TG 18:1_20:2_22:6

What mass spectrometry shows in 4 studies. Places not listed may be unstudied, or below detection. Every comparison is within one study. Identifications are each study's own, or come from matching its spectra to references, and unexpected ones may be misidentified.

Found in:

- whole body (Haemonchus contortus) | 1 study
- eye (Mus musculus) | 1 study
- testis (Mus musculus) | 1 study
- inguinal adipose tissue (Mus musculus) | 1 study
- perigonadal adipose tissue (Mus musculus) | 1 study
- liver (Mus musculus) | 1 study
- liver tumor (Mus musculus) | 1 study